BP0529 – Autotransporter in Bordetella pertussis

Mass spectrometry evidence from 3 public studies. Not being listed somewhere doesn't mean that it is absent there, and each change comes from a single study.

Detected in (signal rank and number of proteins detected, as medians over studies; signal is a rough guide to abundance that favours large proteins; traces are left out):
- cultured cells	rank 660 of 1400 (3 studies, 510 to 1200)

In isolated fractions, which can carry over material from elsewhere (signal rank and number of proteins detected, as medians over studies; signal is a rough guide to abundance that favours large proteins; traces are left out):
- cultured cells, culture medium	rank 130 of 710 (1 study)

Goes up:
- Bordetella pertussis Tohama I cultured in Steiner-Scholte medium; iron-depleted vs iron-replete medium, hfq mutant: 3.9x (n=4)
- Bordetella pertussis Tohama I bacterial cells grown in Stainer-Scholte medium; JN1 rplN 5'-UTR mutant vs wild type: 4x (n=3)

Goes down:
- Bordetella pertussis Tohama I cultured in Steiner-Scholte medium; hfq deletion vs wild type, both in iron-replete medium: 4.1x (n=4)
- TCA-precipitated culture supernatant of Bordetella pertussis Tohama I grown in Stainer-Scholte medium; JN1 rplN 5'-UTR mutant vs wild type: 1.9x (n=3)
- Bordetella pertussis Tohama I cells grown in Stainer-Scholte medium; 50 mM MgSO4 modulating conditions vs non-modulating conditions, in wild type: 5.6x (n=5)